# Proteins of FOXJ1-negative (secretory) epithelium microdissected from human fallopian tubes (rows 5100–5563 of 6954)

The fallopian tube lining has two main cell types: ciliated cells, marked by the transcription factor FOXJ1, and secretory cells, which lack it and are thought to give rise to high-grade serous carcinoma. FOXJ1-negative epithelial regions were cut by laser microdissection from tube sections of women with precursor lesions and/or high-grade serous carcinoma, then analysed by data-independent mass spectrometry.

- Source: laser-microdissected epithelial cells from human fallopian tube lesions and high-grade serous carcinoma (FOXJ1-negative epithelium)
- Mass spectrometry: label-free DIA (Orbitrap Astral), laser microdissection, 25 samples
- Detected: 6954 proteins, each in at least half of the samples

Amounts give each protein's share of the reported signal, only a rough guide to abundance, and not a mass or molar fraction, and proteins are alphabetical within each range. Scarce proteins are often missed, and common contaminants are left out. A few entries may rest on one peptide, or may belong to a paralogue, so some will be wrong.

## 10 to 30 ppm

| Symbol | Protein name |
| --- | --- |
| ABCB6 | ATP-binding cassette sub-family B member 6 |
| ABCB8 | Mitochondrial potassium channel ATP-binding subunit |
| ABI3 | ABI gene family member 3 |
| ACAP2 | Arf-GAP with coiled-coil, ANK repeat and PH domain-containing protein 2 |
| ACOT11 | Acyl-coenzyme A thioesterase 11 |
| ACP6 | Lysophosphatidic acid phosphatase type 6 |
| ACTR8 | Actin-related protein 8 |
| ADA | Adenosine deaminase |
| ADAP1 | Arf-GAP with dual PH domain-containing protein 1 |
| ADARB1 | Double-stranded RNA-specific editase 1 |
| ADGRG1 | Adhesion G-protein coupled receptor G1 |
| AK8 | Adenylate kinase 8 |
| AKAP10 | A-kinase anchor protein 10, mitochondrial |
| AKNA | Microtubule organization protein AKNA |
| ALG9 | Alpha-1,2-mannosyltransferase ALG9 |
| ALKBH7 | Alpha-ketoglutarate-dependent dioxygenase alkB homolog 7, mitochondrial |
| ALMS1 | Centrosome-associated protein ALMS1 |
| AMDHD2 | N-acetylglucosamine-6-phosphate deacetylase |
| AMPH | Amphiphysin |
| ANAPC5 | Anaphase-promoting complex subunit 5 |
| ANKMY2 | Ankyrin repeat and MYND domain-containing protein 2 |
| ANO10 | Anoctamin-10 |
| AP5S1 | AP-5 complex subunit sigma-1 |
| APAF1 | Apoptotic protease-activating factor 1 |
| APOA2 | Apolipoprotein A-II |
| APOH | Beta-2-glycoprotein 1 |
| APOOL | MICOS complex subunit MIC27 |
| APTX | Aprataxin |
| ARAP3 | Arf-GAP with Rho-GAP domain, ANK repeat and PH domain-containing protein 3 |
| ARFGAP1 | ADP-ribosylation factor GTPase-activating protein 1 |
| ARFGAP3 | ADP-ribosylation factor GTPase-activating protein 3 |
| ARHGAP27 | Rho GTPase-activating protein 27 |
| ARHGEF28 | Rho guanine nucleotide exchange factor 28 |
| ARMC9 | LisH domain-containing protein ARMC9 |
| ARRDC1 | Arrestin domain-containing protein 1 |
| ASNS | Asparagine synthetase [glutamine-hydrolyzing] |
| ATL1 | Atlastin-1 |
| AVEN | Cell death regulator Aven |
| B9D2 | B9 domain-containing protein 2 |
| BAG2 | BAG family molecular chaperone regulator 2 |
| BBLN | Bublin coiled-coil protein |
| BBS4 | BBSome complex member BBS4 |
| BCAT1 | Branched-chain-amino-acid aminotransferase, cytosolic |
| BCKDK | Branched-chain alpha-ketoacid dehydrogenase kinase |
| BECN1 | Beclin-1 |
| BNIP3L/BNIP3 | BCL2/adenovirus E1B 19 kDa protein-interacting protein 3-like |
| BST1 | ADP-ribosyl cyclase/cyclic ADP-ribose hydrolase 2 |
| C11orf16 | Uncharacterized protein C11orf16 |
| C19orf25 | UPF0449 protein C19orf25 |
| C1GALT1 | Glycoprotein-N-acetylgalactosamine 3-beta-galactosyltransferase 1 |
| C2 | Complement C2 |
| C2CD3 | C2 domain-containing protein 3 |
| C2orf81 | Uncharacterized protein C2orf81 |
| C5 | Complement C5 |
| C6orf132 | Uncharacterized protein C6orf132 |
| C6orf163 | Uncharacterized protein C6orf163 |
| C9orf72 | Guanine nucleotide exchange factor C9orf72 |
| CALCOCO1 | Calcium-binding and coiled-coil domain-containing protein 1 |
| CAMK2G | Calcium/calmodulin-dependent protein kinase type II subunit gamma |
| CAMSAP1 | Calmodulin-regulated spectrin-associated protein 1 |
| CBL | E3 ubiquitin-protein ligase CBL |
| CBLB | E3 ubiquitin-protein ligase CBL-B |
| CC2D2A | Coiled-coil and C2 domain-containing protein 2A |
| CCDC102A | Coiled-coil domain-containing protein 102A |
| CCDC174 | Coiled-coil domain-containing protein 174 |
| CCDC18 | Coiled-coil domain-containing protein 18 |
| CCDC40 | Coiled-coil domain-containing protein 40 |
| CCDC51 | Mitochondrial potassium channel |
| CCDC59 | Thyroid transcription factor 1-associated protein 26 |
| CCDC65 | Dynein regulatory complex subunit 2 |
| CCDC69 | Coiled-coil domain-containing protein 69 |
| CCDC91 | Coiled-coil domain-containing protein 91 |
| CDH4 | Cadherin-4 |
| CDHR3 | Cadherin-related family member 3 |
| CDK5 | Cyclin-dependent kinase 5 |
| CDK6 | Cyclin-dependent kinase 6 |
| CDS1 | Phosphatidate cytidylyltransferase 1 |
| CDYL | Chromodomain Y-like protein |
| CEMIP2 | Cell surface hyaluronidase CEMIP2 |
| CEP131 | Centrosomal protein of 131 kDa |
| CEP95 | Centrosomal protein of 95 kDa |
| CERS4 | Ceramide synthase 4 |
| CETN2 | Centrin-2 |
| CFAP300 | Cilia- and flagella-associated protein 300 |
| CFAP43 | Cilia- and flagella-associated protein 43 |
| CFAP77 | Cilia- and flagella-associated protein 77 |
| CFAP95 | Cilia- and flagella-associated protein 95 |
| CHCHD6 | MICOS complex subunit MIC25 |
| CHEK2 | Serine/threonine-protein kinase Chk2 |
| CIZ1 | Cip1-interacting zinc finger protein |
| COBLL1 | Cordon-bleu protein-like 1 |
| COL7A1 | Collagen alpha-1(VII) chain |
| COMMD7 | COMM domain-containing protein 7 |
| COQ8B | Atypical kinase COQ8B, mitochondrial |
| CRB2 | Protein crumbs homolog 2 |
| CRIPT | Cysteine-rich PDZ-binding protein |
| CRYBG3 | Very large A-kinase anchor protein |
| CST6 | Cystatin-M |
| CTNNAL1 | Alpha-catulin |
| CTSA | Lysosomal protective protein |
| CUSTOS | Protein CUSTOS |
| CYB5R2 | NADH-cytochrome b5 reductase 2 |
| CYBB | NADPH oxidase 2 |
| DCAF10 | DDB1- and CUL4-associated factor 10 |
| DCDC1 | Doublecortin domain-containing protein 1 |
| DCDC2 | Doublecortin domain-containing protein 2 |
| DCP1B | mRNA-decapping enzyme 1B |
| DDX28 | Probable ATP-dependent RNA helicase DDX28 |
| DHX34 | Probable ATP-dependent RNA helicase DHX34 |
| DHX58 | ATP-dependent RNA helicase DHX58 |
| DICER1 | Endoribonuclease Dicer |
| DLGAP4 | Disks large-associated protein 4 |
| DMD | Dystrophin |
| DMTN | Dematin |
| DMXL1 | DmX-like protein 1 |
| DNAH11 | Dynein axonemal heavy chain 11 |
| DNAI7 | Dynein axonemal intermediate chain 7 |
| DNAL1 | Dynein axonemal light chain 1 |
| DOCK2 | Dedicator of cytokinesis protein 2 |
| DOCK8 | Dedicator of cytokinesis protein 8 |
| DOHH | Deoxyhypusine hydroxylase |
| DPH1 | 2-(3-amino-3-carboxypropyl)histidine synthase subunit 1 |
| DPP8 | Dipeptidyl peptidase 8 |
| DPY19L4 | Probable C-mannosyltransferase DPY19L4 |
| DRC1 | Dynein regulatory complex protein 1 |
| DZIP3 | E3 ubiquitin-protein ligase DZIP3 |
| ECT2L | Epithelial cell-transforming sequence 2 oncogene-like |
| EFCAB7 | EF-hand calcium-binding domain-containing protein 7 |
| EIF2D | Eukaryotic translation initiation factor 2D |
| ELOC | Elongin-C |
| ENPP5 | Ectonucleotide pyrophosphatase/phosphodiesterase family member 5 |
| EPB41L4B | Band 4.1-like protein 4B |
| EPHA1 | Ephrin type-A receptor 1 |
| ESPN | Espin |
| EYA4 | Protein phosphatase EYA4 |
| FAM107B | Protein FAM107B |
| FAM161A | Protein FAM161A |
| FBLIM1 | Filamin-binding LIM protein 1 |
| FBP2 | Fructose-1,6-bisphosphatase isozyme 2 |
| FBRSL1 | Fibrosin-1-like protein |
| FBXL15 | F-box/LRR-repeat protein 15 |
| FBXL18 | F-box/LRR-repeat protein 18 |
| FCHO2 | F-BAR domain only protein 2 |
| FHIP1A | FHF complex subunit HOOK-interacting protein 1A |
| FHOD1 | FH1/FH2 domain-containing protein 1 |
| FIZ1 | Flt3-interacting zinc finger protein 1 |
| FKBP1B | Peptidyl-prolyl cis-trans isomerase FKBP1B |
| FOXK2 | Forkhead box protein K2 |
| FXYD3 | FXYD domain-containing ion transport regulator 3 |
| GADD45GIP1 | Large ribosomal subunit protein mL64 |
| GAL3ST4 | Galactose-3-O-sulfotransferase 4 |
| GBP4 | Guanylate-binding protein 4 |
| GC | Vitamin D-binding protein |
| GET1 | Guided entry of tail-anchored proteins factor 1 |
| GFOD2 | Glucose-fructose oxidoreductase domain-containing protein 2 |
| GLB1L2 | Beta-galactosidase-1-like protein 2 |
| GLMN | Glomulin |
| GLRX | Glutaredoxin-1 |
| GMEB1 | Glucocorticoid modulatory element-binding protein 1 |
| GSK3B | Glycogen synthase kinase-3 beta |
| GTPBP10 | GTP-binding protein 10 |
| GTPBP3 | 5-taurinomethyluridine-[tRNA] synthase subunit GTPB3, mitochondrial |
| GTPBP6 | Putative GTP-binding protein 6 |
| GYPC | Glycophorin-C |
| HAT1 | Histone acetyltransferase type B catalytic subunit |
| HDAC2 | Histone deacetylase 2 |
| HECW2 | E3 ubiquitin-protein ligase HECW2 |
| HELZ2 | 3'-5' exoribonuclease HELZ2 |
| HEMK2 | Methyltransferase HEMK2 |
| HIKESHI | Protein Hikeshi |
| HINT1 | Adenosine 5'-monophosphoramidase HINT1 |
| HLA-DMA | HLA class II histocompatibility antigen, DM alpha chain |
| HLCS | Biotin--protein ligase |
| HMOX1 | Heme oxygenase 1 |
| HOXD8 | Homeobox protein Hox-D8 |
| HYDIN | Hydrocephalus-inducing protein homolog |
| IFIH1 | Interferon-induced helicase C domain-containing protein 1 |
| IFT46 | Intraflagellar transport protein 46 homolog |
| IFT70B | Intraflagellar transport protein 70B |
| IGHA2 | Immunoglobulin heavy constant alpha 2 |
| IGKV2-28/IGKV2D-28 | Immunoglobulin kappa variable 2-28 |
| INTS8 | Integrator complex subunit 8 |
| IQCB1 | IQ calmodulin-binding motif-containing protein 1 |
| IRAK1 | Interleukin-1 receptor-associated kinase 1 |
| IRF6 | Interferon regulatory factor 6 |
| IRS1 | Insulin receptor substrate 1 |
| ISCA1 | Iron-sulfur cluster assembly 1 homolog, mitochondrial |
| ISCU | Iron-sulfur cluster assembly enzyme ISCU |
| ITFG1 | T-cell immunomodulatory protein |
| ITIH1 | Inter-alpha-trypsin inhibitor heavy chain H1 |
| ITPR1 | Inositol 1,4,5-trisphosphate-gated calcium channel ITPR1 |
| JAK1 | Tyrosine-protein kinase JAK1 |
| JCAD | Junctional cadherin 5-associated protein |
| JCHAIN | Immunoglobulin J chain |
| JUNB | Transcription factor JunB |
| KAT6A | Histone acetyltransferase KAT6A |
| KATNA1 | Katanin p60 ATPase-containing subunit A1 |
| KATNIP | Katanin-interacting protein |
| KAZN | Kazrin |
| KBTBD11 | Kelch repeat and BTB domain-containing protein 11 |
| KBTBD4 | Kelch repeat and BTB domain-containing protein 4 |
| KCTD1 | BTB/POZ domain-containing protein KCTD1 |
| KCTD14 | BTB/POZ domain-containing protein KCTD14 |
| KDM6A | Lysine-specific demethylase 6A |
| KHNYN | Protein KHNYN |
| KIAA1671 | Uncharacterized protein KIAA1671 |
| KIN | DNA/RNA-binding protein KIN17 |
| KLC2 | Kinesin light chain 2 |
| KLHL22 | Kelch-like protein 22 |
| KMT2C | Histone-lysine N-methyltransferase 2C |
| KRTCAP2 | Dolichyl-diphosphooligosaccharide--protein glycosyltransferase subunit KCP2 |
| L1CAM | Neural cell adhesion molecule L1 |
| LAGE3 | EKC/KEOPS complex subunit LAGE3 |
| LDB3 | LIM domain-binding protein 3 |
| LENG8 | Leukocyte receptor cluster member 8 |
| LMTK2 | Serine/threonine-protein kinase LMTK2 |
| LPCAT4 | Lysophospholipid acyltransferase LPCAT4 |
| LRRC23 | Leucine-rich repeat-containing protein 23 |
| LTN1 | E3 ubiquitin-protein ligase listerin |
| LYSMD2 | LysM and putative peptidoglycan-binding domain-containing protein 2 |
| MAGED4 | Melanoma-associated antigen D4 |
| MAP3K5 | Mitogen-activated protein kinase kinase kinase 5 |
| MAP4K4 | Mitogen-activated protein kinase kinase kinase kinase 4 |
| MAPK15 | Mitogen-activated protein kinase 15 |
| MARK3 | MAP/microtubule affinity-regulating kinase 3 |
| MBOAT1 | Membrane-bound glycerophospholipid O-acyltransferase 1 |
| MCUR1 | Mitochondrial calcium uniporter regulator 1 |
| MED1 | Mediator of RNA polymerase II transcription subunit 1 |
| MED12 | Mediator of RNA polymerase II transcription subunit 12 |
| MED13L | Mediator of RNA polymerase II transcription subunit 13-like |
| MED20 | Mediator of RNA polymerase II transcription subunit 20 |
| METTL1 | tRNA (guanine-N(7)-)-methyltransferase |
| MFSD5 | Molybdate-anion transporter |
| MGST1 | Microsomal glutathione S-transferase 1 |
| MICALL2 | MICAL-like protein 2 |
| MICU1 | Calcium uptake protein 1, mitochondrial |
| MISP | Mitotic interactor and substrate of PLK1 |
| MKRN3 | E3 ubiquitin-protein ligase makorin-3 |
| MOB3B | MOB kinase activator 3B |
| MORF4L2 | Mortality factor 4-like protein 2 |
| MORN1 | MORN repeat-containing protein 1 |
| MPDZ | Multiple PDZ domain protein |
| MPHOSPH10 | U3 small nucleolar ribonucleoprotein protein MPP10 |
| MPPED2 | Metallophosphoesterase MPPED2 |
| MRM1 | rRNA methyltransferase 1, mitochondrial |
| MRNIP | MRN complex-interacting protein |
| MRPL32 | Large ribosomal subunit protein bL32m |
| MRPL40 | Large ribosomal subunit protein mL40 |
| MSL2 | E3 ubiquitin-protein ligase MSL2 |
| MTCL2 | Microtubule cross-linking factor 2 |
| MTFMT | Methionyl-tRNA formyltransferase, mitochondrial |
| MTMR6 | Phosphatidylinositol-3,5-bisphosphate 3-phosphatase MTMR6 |
| MVK | Mevalonate kinase |
| MYO1F | Unconventional myosin-If |
| MZT2B | Mitotic-spindle organizing protein 2B |
| N4BP1 | NEDD4-binding protein 1 |
| NAA16 | N-alpha-acetyltransferase 16, NatA auxiliary subunit |
| NAA20 | N-alpha-acetyltransferase 20 |
| NAB1 | NGFI-A-binding protein 1 |
| NAGLU | Alpha-N-acetylglucosaminidase |
| NBEAL1 | Neurobeachin-like protein 1 |
| NCS1 | Neuronal calcium sensor 1 |
| NDUFAF4 | NADH dehydrogenase [ubiquinone] 1 alpha subcomplex assembly factor 4 |
| NDUFAF5 | Arginine-hydroxylase NDUFAF5, mitochondrial |
| NDUFV3 | NADH dehydrogenase [ubiquinone] flavoprotein 3, mitochondrial |
| NEIL1 | Endonuclease 8-like 1 |
| NES | Nestin |
| NHERF2 | Na(+)/H(+) exchange regulatory cofactor NHE-RF2 |
| NOL3 | Nucleolar protein 3 |
| NOM1 | Nucleolar MIF4G domain-containing protein 1 |
| NOP53 | Ribosome biogenesis protein NOP53 |
| NOXA1 | NADPH oxidase activator 1 |
| NSA2 | Ribosome biogenesis protein NSA2 homolog |
| NSUN4 | 5-cytosine rRNA methyltransferase NSUN4 |
| NT5DC3 | 5'-nucleotidase domain-containing protein 3 |
| NTN1 | Netrin-1 |
| NUDT6 | Nucleoside diphosphate-linked moiety X motif 6 |
| NYNRIN | Protein NYNRIN |
| OGDHL | 2-oxoglutarate dehydrogenase-like, mitochondrial |
| OGFOD3 | 2-oxoglutarate and iron-dependent oxygenase domain-containing protein 3 |
| ORC3 | Origin recognition complex subunit 3 |
| OSBPL5 | Oxysterol-binding protein-related protein 5 |
| OXA1L | Mitochondrial inner membrane protein OXA1L |
| PACRG | Parkin coregulated gene protein |
| PARD3B | Partitioning defective 3 homolog B |
| PARVG | Gamma-parvin |
| PAX2 | Paired box protein Pax-2 |
| PCID2 | PCI domain-containing protein 2 |
| PDCL3 | Phosducin-like protein 3 |
| PDE3A | cGMP-inhibited 3',5'-cyclic phosphodiesterase 3A |
| PDK2 | [Pyruvate dehydrogenase (acetyl-transferring)] kinase isozyme 2, mitochondrial |
| PDPK1 | 3-phosphoinositide-dependent protein kinase 1 |
| PDZD8 | PDZ domain-containing protein 8 |
| PECR | Peroxisomal trans-2-enoyl-CoA reductase |
| PEX11B | Peroxisomal membrane protein 11B |
| PEX11G | Peroxisomal membrane protein 11C |
| PEX14 | Peroxisomal membrane protein PEX14 |
| PHF3 | PHD finger protein 3 |
| PHLDB1 | Pleckstrin homology-like domain family B member 1 |
| PIAS2 | E3 SUMO-protein ligase PIAS2 |
| PIGG | GPI ethanolamine phosphate transferase 2, catalytic subunit |
| PIGM | GPI alpha-1,4-mannosyltransferase I, catalytic subunit |
| PIGU | GPI-anchor transamidase component PIGU |
| PIK3R1 | Phosphatidylinositol 3-kinase regulatory subunit alpha |
| PIP4P1 | Type 1 phosphatidylinositol 4,5-bisphosphate 4-phosphatase |
| PITPNC1 | Cytoplasmic phosphatidylinositol transfer protein 1 |
| PLCG1 | 1-phosphatidylinositol 4,5-bisphosphate phosphodiesterase gamma-1 |
| PLD2 | Phospholipase D2 |
| PLEKHA2 | Pleckstrin homology domain-containing family A member 2 |
| PLEKHM2 | Pleckstrin homology domain-containing family M member 2 |
| PLOD1 | Procollagen-lysine,2-oxoglutarate 5-dioxygenase 1 |
| PLPP6 | Polyisoprenoid diphosphate/phosphate phosphohydrolase PLPP6 |
| PMS2 | Mismatch repair endonuclease PMS2 |
| POLI | DNA polymerase iota |
| POLR3GL | DNA-directed RNA polymerase III subunit RPC7-like |
| POM121C | Nuclear envelope pore membrane protein POM 121C |
| POMP | Proteasome maturation protein |
| POMT1 | Protein O-mannosyl-transferase 1 |
| POTEKP | Putative beta-actin-like protein 3 |
| POU2F1 | POU domain, class 2, transcription factor 1 |
| PPP1R12C | Protein phosphatase 1 regulatory subunit 12C |
| PRDM11 | PR domain-containing protein 11 |
| PRKAB2 | 5'-AMP-activated protein kinase subunit beta-2 |
| PSMG4 | Proteasome assembly chaperone 4 |
| PTBP2 | Polypyrimidine tract-binding protein 2 |
| PTEN | Phosphatidylinositol 3,4,5-trisphosphate 3-phosphatase and dual-specificity protein phosphatase PTEN |
| PTP4A1 | Protein tyrosine phosphatase type IVA 1 |
| PXK | PX domain-containing protein kinase-like protein |
| PYM1 | Partner of Y14 and mago |
| RAB29 | Ras-related protein Rab-7L1 |
| RAB2B | Ras-related protein Rab-2B |
| RAB3IP | Rab-3A-interacting protein |
| RAC1 | Ras-related C3 botulinum toxin substrate 1 |
| RAMAC | RNA guanine-N7 methyltransferase activating subunit |
| RAP1GAP | Rap1 GTPase-activating protein 1 |
| RBBP8 | DNA endonuclease RBBP8 |
| RBL2 | Retinoblastoma-like protein 2 |
| RBM4B | RNA-binding protein 4B |
| RBMX2 | RNA-binding motif protein, X-linked 2 |
| RCBTB2 | RCC1 and BTB domain-containing protein 2 |
| REEP6 | Receptor expression-enhancing protein 6 |
| RFC3 | Replication factor C subunit 3 |
| RGN | Regucalcin |
| RING1 | E3 ubiquitin-protein ligase RING1 |
| RMC1 | Regulator of MON1-CCZ1 complex |
| RNPC3 | RNA-binding region-containing protein 3 |
| RPGRIP1L | Protein fantom |
| RRP7A | Ribosomal RNA-processing protein 7 homolog A |
| RSRC2 | Arginine/serine-rich coiled-coil protein 2 |
| RTL1 | Retrotransposon-like protein 1 |
| RWDD4 | RWD domain-containing protein 4 |
| RXRA | Retinoic acid receptor RXR-alpha |
| RYBP | RING1 and YY1-binding protein |
| S100A14 | Protein S100-A14 |
| SAP130 | Histone deacetylase complex subunit SAP130 |
| SARG | Specifically androgen-regulated gene protein |
| SARM1 | NAD(+) hydrolase SARM1 |
| SEC24D | Protein transport protein Sec24D |
| SENP7 | Sentrin-specific protease 7 |
| SESN3 | Sestrin-3 |
| SETD2 | Histone-lysine N-methyltransferase SETD2 |
| SFRP1 | Secreted frizzled-related protein 1 |
| SGSM1 | Small G protein signaling modulator 1 |
| SGSM3 | Small G protein signaling modulator 3 |
| SHPK | Sedoheptulokinase |
| SIN3B | Paired amphipathic helix protein Sin3b |
| SIPA1L1 | Signal-induced proliferation-associated 1-like protein 1 |
| SLC20A2 | Sodium-dependent phosphate transporter 2 |
| SLC25A35 | Solute carrier family 25 member 35 |
| SLC25A40 | Mitochondrial glutathione transporter SLC25A40 |
| SLC35D3 | Solute carrier family 35 member D3 |
| SMC6 | Structural maintenance of chromosomes protein 6 |
| SMG7 | Nonsense-mediated mRNA decay factor SMG7 |
| SNTN | Sentan |
| SNX15 | Sorting nexin-15 |
| SNX8 | Sorting nexin-8 |
| SPEF1 | Sperm flagellar protein 1 |
| SPRYD7 | SPRY domain-containing protein 7 |
| SRFBP1 | Serum response factor-binding protein 1 |
| SRR | Serine racemase |
| SSNA1 | Microtubule nucleation factor SSNA1 |
| STARD7 | StAR-related lipid transfer protein 7, mitochondrial |
| STAU2 | Double-stranded RNA-binding protein Staufen homolog 2 |
| STEEP1 | STING ER exit protein |
| SUOX | Sulfite oxidase, mitochondrial |
| SUZ12 | Polycomb protein SUZ12 |
| SYNGR1 | Synaptogyrin-1 |
| SYNJ2BP | Synaptojanin-2-binding protein |
| TAF2 | Transcription initiation factor TFIID subunit 2 |
| TAF3 | Transcription initiation factor TFIID subunit 3 |
| TAF7 | Transcription initiation factor TFIID subunit 7 |
| TARBP1 | tRNA (guanosine(18)-2'-O)-methyltransferase TARBP1 |
| TBC1D2 | TBC1 domain family member 2A |
| TBC1D8 | TBC1 domain family member 8 |
| TBC1D8B | TBC1 domain family member 8B |
| TCAF1 | TRPM8 channel-associated factor 1 |
| TECPR2 | Tectonin beta-propeller repeat-containing protein 2 |
| TEKT4 | Tektin-4 |
| TELO2 | Telomere length regulation protein TEL2 homolog |
| TFB1M | Dimethyladenosine transferase 1, mitochondrial |
| TMED8 | Protein TMED8 |
| TMEM106B | Transmembrane protein 106B |
| TMEM131 | Transmembrane protein 131 |
| TMEM70 | Transmembrane protein 70, mitochondrial |
| TNFAIP8L1 | Tumor necrosis factor alpha-induced protein 8-like protein 1 |
| TOP3B | DNA topoisomerase 3-beta-1 |
| TOR1AIP2 | Torsin-1A-interacting protein 2 |
| TOR2A | Torsin-2A |
| TPGS1 | Tubulin polyglutamylase complex subunit 1 |
| TRAF3 | TNF receptor-associated factor 3 |
| TRAPPC10 | Trafficking protein particle complex subunit 10 |
| TRAPPC11 | Trafficking protein particle complex subunit 11 |
| TRAPPC8 | Trafficking protein particle complex subunit 8 |
| TRAPPC9 | Trafficking protein particle complex subunit 9 |
| TRIM24 | Transcription intermediary factor 1-alpha |
| TRIM38 | E3 ubiquitin-protein ligase TRIM38 |
| TRIM65 | E3 ubiquitin-protein ligase TRIM65 |
| TRMT11 | tRNA (guanine(10)-N(2))-methyltransferase TRMT11 |
| TSC2 | Tuberin |
| TSR2 | Pre-rRNA-processing protein TSR2 homolog |
| TTC34 | Tetratricopeptide repeat protein 34 |
| TTC39B | Tetratricopeptide repeat protein 39B |
| TXLNG | Gamma-taxilin |
| UBE2D1 | Ubiquitin-conjugating enzyme E2 D1 |
| UBE2H | Ubiquitin-conjugating enzyme E2 H |
| UBTD1 | Ubiquitin domain-containing protein 1 |
| UPRT | Uracil phosphoribosyltransferase homolog |
| UQCC1 | Ubiquinol-cytochrome c reductase complex assembly factor 1 |
| USP25 | Ubiquitin carboxyl-terminal hydrolase 25 |
| USP34 | Ubiquitin carboxyl-terminal hydrolase 34 |
| UTP15 | U3 small nucleolar RNA-associated protein 15 homolog |
| UXT | Protein UXT |
| VARS2 | Valine--tRNA ligase, mitochondrial |
| VMP1 | Vacuole membrane protein 1 |
| VPS41 | Vacuolar protein sorting-associated protein 41 homolog |
| VWA1 | von Willebrand factor A domain-containing protein 1 |
| VWA7 | von Willebrand factor A domain-containing protein 7 |
| WBP4 | WW domain-binding protein 4 |
| WDR4 | tRNA (guanine-N(7)-)-methyltransferase non-catalytic subunit WDR4 |
| WDR41 | WD repeat-containing protein 41 |
| WDR45 | WD repeat domain phosphoinositide-interacting protein 4 |
| WDR73 | Integrator complex assembly factor WDR73 |
| WLS | Protein wntless homolog |
| WRAP53 | Telomerase Cajal body protein 1 |
| WWC3 | Protein WWC3 |
| XYLT2 | Xylosyltransferase 2 |
| YEATS2 | YEATS domain-containing protein 2 |
| YTHDC2 | 3'-5' RNA helicase YTHDC2 |
| YTHDF2 | YTH domain-containing family protein 2 |
| ZBTB4 | Zinc finger and BTB domain-containing protein 4 |
| ZBTB7C | Zinc finger and BTB domain-containing protein 7C |
| ZFAND1 | AN1-type zinc finger protein 1 |
| ZFP92 | Zinc finger protein 92 homolog |
| ZFYVE16 | Zinc finger FYVE domain-containing protein 16 |
| ZGPAT | Zinc finger CCCH-type with G patch domain-containing protein |
| ZHX1 | Zinc fingers and homeoboxes protein 1 |
| ZMYND11 | Zinc finger MYND domain-containing protein 11 |
| ZNF24 | Zinc finger protein 24 |
| ZNF318 | Zinc finger protein 318 |
| ZNF446 | Zinc finger protein 446 |
| ZNF512B | Zinc finger protein 512B |
| ZNF516 | Zinc finger protein 516 |
| ZNFX1 | NFX1-type zinc finger-containing protein 1 |
| ZNG1B/ZNG1A | Zinc-regulated GTPase metalloprotein activator 1B |